Title: Mus musculus Transmembrane protein 126A (Tmem126a)

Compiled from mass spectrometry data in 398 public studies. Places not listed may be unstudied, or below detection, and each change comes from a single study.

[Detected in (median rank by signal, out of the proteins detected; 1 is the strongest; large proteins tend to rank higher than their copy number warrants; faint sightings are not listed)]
- mini-oocytes | rank 540 of 6000 (1 study)
- C2C12 myotubes | rank 630 of 5300 (2 studies, 570 to 690)
- kidney tubules | rank 730 of 6100 (2 studies, 660 to 800)
- cardiomyocytes | rank 720 of 5500 (3 studies, 600 to 1500)
- left ventricle | rank 800 of 4700 (6 studies, 500 to 2200)
- right ventricle | rank 870 of 4800 (4 studies, 510 to 2100)
- soleus muscle | rank 900 of 4900 (4 studies, 680 to 1400)
- full-grown oocytes | rank 860 of 4200 (1 study)
- primary neurons | rank 1300 of 9200 (1 study)
- brown adipose tissue | rank 1100 of 4600 (9 studies, middle half 940 to 1200)
- skeletal muscle fibers | rank 720 of 1700 (2 studies, 680 to 760)
- heart | rank 1200 of 3900 (29 studies, middle half 780 to 1700)
- dentate gyrus | rank 1300 of 4700 (1 study)
- MIN6 cells | rank 1700 of 8300 (1 study)
- gastrocnemius muscle | rank 1100 of 3400 (5 studies, 910 to 1700)
- hippocampal neurons | rank 1600 of 7300 (2 studies, 1100 to 2200)
- left atrium | rank 1400 of 5300 (2 studies, 710 to 2100)
- late 2-cell embryo | rank 1400 of 5200 (2 studies, 1200 to 1600)
- muscle-tendon junction | rank 1200 of 3400 (1 study)
- heart left ventricle | rank 1200 of 3200 (6 studies, 440 to 2800)
- Neuro-2a cells | rank 1500 of 5200 (4 studies, 930 to 2200)
- sperm | rank 1300 of 3800 (2 studies, 1000 to 1500)
- heart infarct border zone | rank 1100 of 2900 (1 study)
- large intestine | rank 1800 of 7300 (1 study)
- right atrium | rank 1600 of 5500 (2 studies, 650 to 2500)
- kidney | rank 1700 of 5800 (20 studies, middle half 1300 to 2200)
- cortex | rank 1800 of 6700 (1 study)
- skeletal muscle | rank 1300 of 3600 (13 studies, middle half 1200 to 1900)
- MII oocytes | rank 1600 of 5200 (2 studies, 1400 to 1800)
- quadriceps muscle | rank 1500 of 4700 (2 studies, 1200 to 1900)
- spinal cord stem cell cultures | rank 2000 of 7700 (1 study)
- pancreas | rank 2000 of 7400 (2 studies, 2000 to 2100)
- tibialis anterior muscle | rank 1300 of 3000 (1 study)
- oocytes | rank 1500 of 3700 (3 studies, 1000 to 2000)
- late 1-cell embryo | rank 1800 of 5200 (2 studies, 1700 to 1900)
- hepatocytes | rank 2000 of 6600 (3 studies, 1000 to 3000)
- embryonic fibroblasts | rank 2000 of 6400 (15 studies, middle half 1800 to 2800)
- glomerulus | rank 2000 of 6100 (3 studies, 1900 to 3800)
- hypothalamus | rank 2100 of 6700 (4 studies, 1900 to 2300)
- C2C12 cells | rank 2000 of 6100 (2 studies, 1600 to 2400)
- cortical neurons | rank 2100 of 6500 (4 studies, 1600 to 2800)
- cerebellum | rank 2100 of 6500 (4 studies, 210 to 3400)
- hepatoma cells | rank 2400 of 8600 (1 study)
- NSC-34 cells | rank 2100 of 6300 (1 study)
- gonadal adipose tissue | rank 2100 of 6400 (1 study)
- MEF cells | rank 1900 of 5100 (1 study)
- testis | rank 2300 of 7800 (2 studies, 880 to 3800)
- splenic red pulp macrophages | rank 2100 of 6400 (1 study)
- stomach | rank 2400 of 7700 (3 studies, 1500 to 3900)
- triceps brachii muscle | rank 1200 of 2000 (1 study)
- Y1 cells | rank 1600 of 3400 (1 study)
- subcutaneous adipose tissue | rank 2600 of 8700 (1 study)
- blastocyst | rank 2000 of 5200 (2 studies, 1600 to 2400)
- liver | rank 2000 of 5300 (62 studies, middle half 1600 to 2500)
- J774A.1 cells | rank 2200 of 5900 (1 study)
- visceral adipose tissue | rank 2700 of 8700 (1 study)
- primary hepatocytes | rank 2000 of 4900 (2 studies, 1400 to 2600)
- immortalized bone marrow-derived macrophages | rank 2300 of 6300 (1 study)
- brain | rank 2300 of 6000 (23 studies, middle half 1800 to 2800)
- hippocampus | rank 2100 of 5100 (20 studies, middle half 1700 to 2600)
- cerebral cortex | rank 2400 of 6500 (8 studies, middle half 2100 to 2800)
- AML12 cells | rank 2300 of 5800 (2 studies, 1700 to 2800)
- adipose tissue | rank 2400 of 6500 (1 study)
- Pfa1 embryonic fibroblasts | rank 1600 of 2800 (1 study)
- ovary | rank 2500 of 6900 (2 studies, 1800 to 3300)
- pancreatic islets | rank 2600 of 7200 (4 studies, 1300 to 5500)
- IMG microglial cells | rank 2700 of 7700 (2 studies, 2400 to 3000)
- small intestine epithelium | rank 2000 of 4200 (2 studies, 1500 to 2500)
- cecal submucosal edema | rank 1400 of 2100 (1 study)
- colon | rank 2900 of 8200 (4 studies, 2400 to 3700)
- BMA3.1A7 cells | rank 2400 of 5500 (1 study)
- neural stem cells | rank 2600 of 6200 (2 studies, 2200 to 3000)
- NIH-3T3 cells | rank 2500 of 5800 (4 studies, 2000 to 4200)
- cultured microglia | rank 2800 of 7000 (1 study)
- pancreatic epithelial cells | rank 2400 of 5400 (1 study)
- hematopoietic progenitor cells | rank 2700 of 6600 (1 study)
- cardiac outflow tract | rank 2600 of 6200 (1 study)
- lens fiber cells | rank 1600 of 2400 (1 study)
- proximal colon | rank 2600 of 5900 (1 study)
- distal colon | rank 2600 of 6000 (1 study)
- liver-recruited macrophages | rank 2300 of 4600 (1 study)
- brain endothelial cells | rank 2500 of 5500 (3 studies, 1600 to 3800)
- activated CD4+ T cells | rank 2300 of 4600 (2 studies, 2100 to 2500)
- gonadal white adipocytes | rank 3000 of 7600 (1 study)
- cortical cultures | rank 2200 of 4200 (1 study)
- peritoneal macrophages | rank 2900 of 6800 (1 study)
- intestinal epithelial cells | rank 3000 of 7300 (1 study)
- fetal liver HSPCs | rank 2100 of 3800 (1 study)
- small intestine | rank 2700 of 6000 (2 studies, 2700 to 2800)
- glomeruli | rank 3500 of 9700 (1 study)
- BV-2 cells | rank 2800 of 6200 (3 studies, 2100 to 4100)
- granulosa cells | rank 2000 of 3200 (1 study)
- pancreatic cancer organoids | rank 2600 of 5100 (1 study)
- thoracic aorta | rank 3200 of 7900 (1 study)
- mIMCD3 cells | rank 2700 of 5500 (1 study)
- CD8+ T cells | rank 3000 of 6700 (9 studies, middle half 2800 to 4100)
- embryonic stem cells | rank 2700 of 5700 (11 studies, middle half 2200 to 3500)
- embryo | rank 2700 of 5400 (2 studies, 1900 to 3500)
- gastric epithelial cells | rank 2400 of 4400 (1 study)
- bone marrow-derived macrophages | rank 2900 of 6300 (4 studies, 2500 to 3400)
- lymph node fibroblastic reticular cells | rank 1900 of 2800 (1 study)
- ileum | rank 2900 of 6100 (1 study)
- cortical cultures (Mus musculus with Human alphaherpesvirus 1) | rank 2300 of 4100 (1 study)
- small cell lung cancer cells | rank 2800 of 5700 (1 study)
- jejunum | rank 3300 of 7600 (2 studies, 2800 to 3800)
- striatum | rank 3300 of 7800 (3 studies, 1900 to 4500)
- epididymal white adipose tissue | rank 3100 of 6700 (2 studies)
- GT1-7 cells | rank 2300 of 3700 (1 study)
- fibroblasts | rank 3400 of 7900 (1 study)
- colon epithelium (Mus musculus with Citrobacter rodentium) | rank 3000 of 6300 (1 study)
- lung fibroblasts | rank 3300 of 7100 (1 study)
- round spermatids | rank 3300 of 7000 (1 study)
- thymus | rank 3500 of 7900 (2 studies, 2800 to 4200)
- aorta | rank 2500 of 4200 (2 studies, 2100 to 3000)
- corpus callosum | rank 2800 of 5100 (2 studies, 2700 to 2900)
- alveolar macrophages | rank 2500 of 4000 (1 study)
- dorsal root ganglion | rank 3700 of 8800 (2 studies, 3300 to 4100)
- Pfa1 cells | rank 2500 of 4100 (1 study)
- primary myoblasts | rank 2800 of 5000 (2 studies, 2500 to 3200)
- colon epithelial cells | rank 2700 of 4700 (3 studies, 2000 to 4300)
- Hepa 1-6 cells | rank 3500 of 7800 (1 study)
- cancer-associated fibroblasts | rank 3000 of 5500 (1 study)
- LM3 cells | rank 3100 of 5800 (1 study)
- subcutaneous white adipose tissue | rank 3200 of 6100 (3 studies, 2200 to 3600)
- pancreatic cancer cells | rank 3500 of 7100 (1 study)
- gastruloids | rank 2800 of 4400 (1 study)
- B16 cells | rank 3200 of 5600 (1 study)
- sciatic nerve | rank 3500 of 6700 (4 studies, 3000 to 4600)
- cultured hippocampal neurons | rank 2900 of 4400 (1 study)
- retina | rank 3000 of 4800 (5 studies, 2900 to 3700)
- RAW264.7 cells | rank 3200 of 5500 (2 studies, 3100 to 3300)
- kidney glomerulus | rank 4100 of 8800 (1 study)
- CD4+ T cells | rank 3700 of 7100 (3 studies, 3600 to 4900)
- forearm bone | rank 3500 of 6400 (1 study)
- activated B cells | rank 3900 of 7800 (2 studies, 3300 to 4500)
- astrocytes | rank 3600 of 6400 (2 studies, 3500 to 3700)
- spleen | rank 4100 of 8200 (6 studies, 3200 to 4900)
- lung | rank 4100 of 8200 (6 studies, 2600 to 4900)
- γδT17 cells | rank 3500 of 6100 (1 study)
- thalamus | rank 4200 of 8800 (1 study)
- pelvis | rank 3500 of 6100 (1 study)
- muscle stem cells | rank 3800 of 6900 (1 study)
- bEnd.3 cells | rank 3400 of 5300 (2 studies, 3000 to 3900)
- spinal cord macrophages | rank 4400 of 8400 (1 study)
- diaphragm | rank 3700 of 6100 (1 study)
- spermatocytes | rank 4000 of 7000 (1 study)
- immortalized macrophages | rank 3400 of 4900 (1 study)
- lung tumor | rank 3600 of 5500 (1 study)
- microglia | rank 4100 of 7000 (5 studies, 2800 to 4400)
- spinal cord neural stem cells | rank 3600 of 5400 (1 study)
- prefrontal cortex | rank 3700 of 5500 (2 studies, 3300 to 4100)
- intestine | rank 4500 of 7800 (2 studies, 3900 to 5100)
- tenocytes | rank 4100 of 6200 (1 study)
- bone marrow | rank 4500 of 7600 (2 studies, 3000 to 6000)
- cytotoxic T cells | rank 4200 of 6400 (4 studies, 3100 to 4400)
- spermatogonia | rank 4500 of 7300 (1 study)
- somites | rank 4700 of 7500 (1 study)
- MutuDC cells | rank 4400 of 6400 (1 study)
- anterior presomitic mesoderm | rank 4900 of 7500 (1 study)
- T cells | rank 5000 of 7400 (1 study)
- lymph node T cells | rank 4900 of 7000 (1 study)
- posterior presomitic mesoderm | rank 5100 of 7400 (1 study)
- forebrain | rank 5200 of 7600 (1 study)
- hippocampal graft (Homo sapiens with Mus musculus) | rank 5200 of 7600 (1 study)

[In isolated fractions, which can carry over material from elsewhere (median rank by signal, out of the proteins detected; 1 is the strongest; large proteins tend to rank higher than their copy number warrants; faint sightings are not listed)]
- C2C12 cells, nucleus | rank 570 of 5800 (1 study)
- brown adipocytes, mitochondria | rank 510 of 3200 (1 study)
- heart, membranes | rank 650 of 2700 (1 study)
- striatum synaptosomes, synaptosomes | rank 720 of 2500 (1 study)
- brain and spinal cord, myelin | rank 1000 of 4400 (1 study)
- liver, membranes | rank 920 of 3500 (1 study)
- hippocampus, synaptosomes | rank 1300 of 5600 (2 studies, 620 to 1900)
- bone marrow, membranes | rank 2100 of 8900 (1 study)
- striatum, synaptosomes | rank 2300 of 7800 (1 study)

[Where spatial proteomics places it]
- mitochondrion | liver

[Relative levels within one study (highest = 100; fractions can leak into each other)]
- kidney 100
- BV-2 cells 100, cultured microglia 58, microglia 24
- cerebral cortex 100, cerebellum 68, hippocampus 49
- heart 100, brain 46, kidney 36, liver 33, down to spleen 10
- dorsal spinal cord 100, sciatic nerve 57, dorsal root ganglion 33, paw skin 21
- fractions of neural stem cells: nucleus 100, whole 90, cytosol 46
- fractions of 4T1 cells: blebbisomes 100, 2800 g pellet 39, motile vesicles 33, large extracellular vesicles 7

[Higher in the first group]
- primary B cells from mouse lymph nodes; activated vs naive: 1.5x (n=3)
- mouse embryonic fibroblasts and early iPSC colonies during reprogramming with Yamanaka factors; CYLD-deficient vs wild-type, day 3 of reprogramming: 2.3x (n=3)
- mouse embryonic fibroblasts and early iPSC colonies during reprogramming with Yamanaka factors; CYLD-deficient vs wild-type, day 4 of reprogramming: 1.7x (n=3)
- gastrocnemius muscle of adult male mice; COX10 knockout vs wild type: 1.9x (n=3)
- mouse embryonic stem cell-derived gastruloids; 48 h vs 0 h: quantified only in 48 h (n=3)
- mouse H2.35 liver epithelial cells; 0.3 µM remdesivir plus 6 µM ivermectin vs infected DMSO control: 3x (n=3)
- ultrapure mitochondria isolated from hearts of 17-week-old mice; Ssbp1 knockout vs control: 1.4x (n=5)
- Percoll-purified mitochondria from hearts of mice; Polrmt knockout vs control: 1.8x (n=9)
- Percoll-purified mitochondria from hearts of mice; Tfam knockout vs control: 1.7x (n=2)
- Percoll-purified mitochondria from hearts of mice; Mterf4 knockout vs control: 1.6x (n=4)
- Percoll-purified mitochondria from hearts of mice; Lrpprc knockout vs control: 1.7x (n=3)
- Percoll-purified mitochondria from hearts of mice; Lrpprc knockout vs control at 7 weeks of age: 1.5x (n=4)
- kidney of C57BL/6J mice; 4 weeks vs 1 week of age: 2.2x (n=10)
- liver tissue of adult male C57BL/6N mice on a high-fat diet; IMT vs vehicle, both on a high-fat diet: 1.5x (n=3)
- ultrapure mitochondria isolated from liver of adult male C57BL/6N mice on a chow diet; IMT vs vehicle, both on a chow diet: 1.6x (n=3)
- liver of mice; liver-specific Lonp1 knockout vs wild type: 1.7x (n=3)
- oocyte-like cells (mini-oocytes) induced in culture from mouse embryonic stem cells vs fully grown oocytes collected from ovaries of mice; 4F mini-oocytes (day 21) vs in vivo fully grown oocytes: 1.8x (n=3)
- oocyte-like cells (mini-oocytes) induced in culture from mouse embryonic stem cells vs fully grown oocytes collected from ovaries of mice; 8F mini-oocytes (day 21) vs in vivo fully grown oocytes: 1.6x (n=3)
- subcutaneous white adipose tissue of male C57BL/6J mice; cold (5 °C) vs thermoneutral (30 °C), 3 weeks: 2.1x (n=5)

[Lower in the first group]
- primary B cells from mouse lymph nodes; MYCi361 vs untreated, both activated: 1.5x (n=3)
- in vitro activated cytotoxic T lymphocytes from mouse, maintained in IL-2; Usp30 knockout vs wild type, IL-2 maintained: 2.3x (n=4)
- in vitro activated cytotoxic T lymphocytes from mouse, maintained in IL-2; Usp30 knockout vs wild type, both restimulated with anti-CD3 for 4.5 h: 2.3x (n=4)
- in vitro activated cytotoxic T lymphocytes from mouse, maintained in IL-2; Usp30 knockout vs wild type, both restimulated with anti-CD3 for 4.5 h plus cycloheximide: 2.2x (n=4)
- gastrocnemius muscle of adult male mice; muscle-specific Taz knockout vs wild type, both on high-fat control diet: 2x (n=5)
- gastrocnemius muscle of adult male mice; muscle-specific Taz knockout vs wild type, both on high-fat diet with fish oil: 2x (n=4)
- heart tissue of mice; heterozygous Chchd10 mutant knock-in vs wild type: 1.8x (n=4)
- heart tissue of mice; Barth syndrome model vs wild type, both given solvent: 3.6x (n=3)
- hearts of mice; Rbm20-R636Q homozygous (DCM) vs wild type, both given PBS: 1.3x (n=4)
- heart of mice fed regular chow or nicotinamide riboside chow; Taz knockout vs wild type, both on regular chow: quantified only in WT control (n=6)
- NP-40 soluble fraction of left ventricles of 14-17 week old mice; Rbm20 R636Q knock-in vs wild type: 1.6x (n=6)
- kidney of adult mice; unilateral ureteral obstruction vs sham operation: quantified only in Sham (n=5)
- cytoplasmic fraction of livers from 3-month-old C57BL/6 mice; hepatocyte-specific Atg7 knockout vs control: 1.8x
- cytoplasmic fraction of livers from 3-month-old C57BL/6 mice; hepatocyte Atg7 knockout with p62 S351A vs control: 1.8x
- mouse macrophages in culture; Neisseria OMVs (50 µg/mL, 24 h) vs PBS: 1.6x (n=3)
- allograft tumors of mouse melanoma cells grown in C57BL/6 mice; Ndufs4 knockout vs non-targeting control: 1.3x (n=4)
- right ventricle of mice; Pkp2 conditional knockout vs control: 1.7x (n=5)

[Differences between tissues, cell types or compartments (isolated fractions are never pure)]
- extracellular vesicles from mouse 4T1 breast cancer cells; MoVes vs large EVs: 3.8x higher (n=3)
- Mus musculus; isolated brain endothelial cells vs full brain tissue: 2.1x lower (n=4)
- Mus musculus; dorsal spinal cord vs dorsal root ganglia: 3x higher (n=6)
- FACS-sorted cells from mouse embryonic stem cell-derived gastruloids; BFP-positive vs reporter-negative cells: 1.6x lower (n=3)
- Mus musculus mitochondria; heart vs skeletal muscle mitochondria, fed: 6.2x higher (n=5)
- Mus musculus; kidney vs brain: 1.3x higher (n=2)
- Mus musculus; kidney vs brain: 1.5x higher (n=2)
- Mus musculus; liver vs brain: 1.4x higher (n=2)
- Mus musculus; lung vs kidney: quantified only in kidney (n=3)
- mouse neural stem cells; nucleus vs cytosol: 2.2x higher (n=4)
- soleus muscle of mice, dissected into parts; tendon vs central muscle: 3.9x lower (n=4)
- soleus muscle of mice, dissected into parts; tendon vs muscle-tendon junction: 4.3x lower (n=4)